# ERO1A, Endoplasmic reticulum oxidoreductase 1 alpha, Macaca fascicularis

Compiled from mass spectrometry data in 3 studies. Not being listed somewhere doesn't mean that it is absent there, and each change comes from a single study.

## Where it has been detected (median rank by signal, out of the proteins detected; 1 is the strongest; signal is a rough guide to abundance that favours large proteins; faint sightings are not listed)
- cerebral cortex  no. 1500 of 5300 (1 study)
- spinal cord  no. 1800 of 5200 (1 study)
- liver  no. 2200 of 4300 (1 study)

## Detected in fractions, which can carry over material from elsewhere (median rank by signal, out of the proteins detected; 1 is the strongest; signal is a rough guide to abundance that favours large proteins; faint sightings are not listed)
- cerebral cortex, synaptosomes  no. 1100 of 7900 (1 study)